**Rattus norvegicus Tmem43 (Transmembrane protein 43)**

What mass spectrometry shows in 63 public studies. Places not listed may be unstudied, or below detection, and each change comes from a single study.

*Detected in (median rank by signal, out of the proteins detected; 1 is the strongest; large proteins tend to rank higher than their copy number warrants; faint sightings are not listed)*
  biotube graft; no. 160 of 1600 (1 study)
  tendon; no. 100 of 220 (1 study)
  bone marrow mesenchymal stromal cells; no. 600 of 7300 (1 study)
  astrocytes; no. 470 of 2200 (2 studies, 370 to 570)
  Sertoli cells; no. 680 of 4400 (1 study)
  glomerulus; no. 850 of 6200 (1 study)
  cardiac fibroblasts; no. 570 of 2800 (1 study)
  lung; no. 800 of 5100 (3 studies, 520 to 920)
  kidney tubules; no. 950 of 5900 (1 study)
  RCS cells; no. 720 of 3400 (1 study)
  cardiomyocyte-neuron co-culture; no. 630 of 2500 (1 study)
  C6 cells; no. 470 of 1100 (2 studies, 440 to 500)
  atrial cardiomyocytes; no. 1000 of 4400 (1 study)
  NR8383 cells; no. 970 of 3700 (2 studies, 880 to 1100)
  cardiomyocytes; no. 1100 of 3500 (4 studies, 650 to 1900)
  submandibular gland; no. 1300 of 4700 (1 study)
  cortical neurons; no. 1300 of 4700 (1 study)
  frontal cortex; no. 1300 of 4800 (1 study)
  R28 cells; no. 1300 of 4200 (1 study)
  heart primordium; no. 1800 of 7200 (1 study)
  blood; no. 800 of 1400 (1 study)
  skeletal muscle; no. 1100 of 2600 (2 studies)
  INS-1E cells; no. 2200 of 10000 (1 study)
  cochlea; no. 1000 of 2000 (1 study)
  left atrium; no. 1800 of 5600 (1 study)
  spleen; no. 1200 of 2600 (1 study)
  NR8383 macrophages; no. 880 of 1300 (1 study)
  primitive heart tube; no. 2100 of 7100 (1 study)
  testis; no. 1400 of 3000 (4 studies, 1100 to 1800)
  neurointermediate lobe of pituitary; no. 2200 of 7400 (2 studies, 2000 to 2400)
  kidney; no. 2100 of 6200 (4 studies, 1800 to 2500)
  oligodendrocyte precursor cells; no. 1500 of 3400 (1 study)
  right atrium; no. 2000 of 5700 (1 study)
  heart left ventricle; no. 1600 of 3600 (2 studies, 1200 to 2000)
  left ventricle; no. 2000 of 5400 (1 study)
  cultured neuronal cells; no. 2100 of 6300 (1 study)
  PC12 cells; no. 1700 of 3600 (1 study)
  trigeminal ganglion; no. 2000 of 4800 (1 study)
  INS-1 cells; no. 2200 of 5000 (1 study)
  thymus; no. 2000 of 3800 (1 study)
  INS-1 832/13 cells; no. 1800 of 3200 (1 study)
  heart; no. 2400 of 5500 (4 studies, 1800 to 2600)
  prostate; no. 2100 of 3900 (1 study)
  right ventricle; no. 2500 of 5300 (1 study)
  lateral septum; no. 2100 of 3800 (1 study)
  spermatids; no. 2300 of 4200 (1 study)
  liver; no. 2800 of 5900 (2 studies, 2700 to 2900)
  spermatocytes; no. 2600 of 4300 (1 study)
  spinal cord; no. 3100 of 5700 (4 studies, 1800 to 4800)
  hippocampus; no. 3900 of 8000 (3 studies, 3700 to 4300)

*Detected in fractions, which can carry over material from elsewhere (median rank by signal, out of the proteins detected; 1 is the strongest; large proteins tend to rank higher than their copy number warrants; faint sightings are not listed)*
  L6 myoblasts, membranes; no. 140 of 6200 (1 study)
  cardiomyocytes, membranes and myofilaments; no. 220 of 1500 (1 study)
  spermatids, manchette; no. 310 of 1700 (1 study)
  INS-1E cells, membranes; no. 1400 of 9300 (1 study)

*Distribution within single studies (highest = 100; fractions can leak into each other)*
  lung 100, testis 62, skeletal muscle 44, spleen 41, down to brain 13
  lung 100, skeletal muscle 81, testis 45, kidney 27
  fractions of INS-1E cells: membranes 100, whole 55, nucleus 31

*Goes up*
  right brain hemisphere of postnatal day 7 Wistar rat pups | hypoxia-ischemia with placebo vs sham surgery | 1.9-fold (n=12)
  hippocampus of 8.5-month-old male rats | NHE6 knockout vs wild type | 1.3-fold (n=7)
  neonatal rat ventricular myocytes in culture | Tbx18 transduction vs GFP transduction | 1.9-fold (n=5)

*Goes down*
  membrane-enriched fraction of rat L6 myoblast cell line differentiated into myotubes | 7-day myotubes vs undifferentiated myoblasts | 1.4-fold (n=3)

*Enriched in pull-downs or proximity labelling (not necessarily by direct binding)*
  RFP-Trap pull-downs from neonatal rat ventricular myocytes | PDE2A2-mCherry pull-down vs mCherry alone | 5.2-fold (n=3)
  RFP-Trap pull-downs from neonatal rat ventricular myocytes | PDE3A1-mCherry pull-down vs mCherry alone | 2.7-fold (n=3)

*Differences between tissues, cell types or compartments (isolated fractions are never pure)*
  Rattus norvegicus | cardiac fibroblasts vs cardiomyocytes | 1.9-fold higher (n=3)
  Rattus norvegicus INS-1E cells | nucleus vs total lysate | 1.8-fold lower (n=3)
  Rattus norvegicus | kidney vs lung | 4.7-fold lower (n=8, technical repeats)
  Rattus norvegicus | lung vs kidney | 3.5-fold higher (n=4)
  Rattus norvegicus | skeletal muscle vs heart | 2.1-fold higher (n=8, technical repeats)
  Rattus norvegicus | leg muscle vs kidney | 3.3-fold higher (n=4)
  Rattus norvegicus | testis vs kidney | 1.7-fold higher (n=4)